**eif2g – Translation initiation factor 2 subunit gamma, Methanococcus maripaludis**

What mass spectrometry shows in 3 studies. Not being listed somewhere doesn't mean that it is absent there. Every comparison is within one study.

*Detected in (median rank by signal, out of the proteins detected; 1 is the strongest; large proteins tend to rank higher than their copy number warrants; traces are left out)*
cultured cells  no. 99 of 730 (3 studies, 95 to 300)
cultured cells (Methanococcus maripaludis with Desulfovibrio vulgaris)  no. 1200 of 3000 (1 study)

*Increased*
syntrophic coculture of Methanococcus maripaludis and Desulfovibrio vulgaris; HR2 coculture sample 300 vs ancestral coculture: 2.1× (n=5)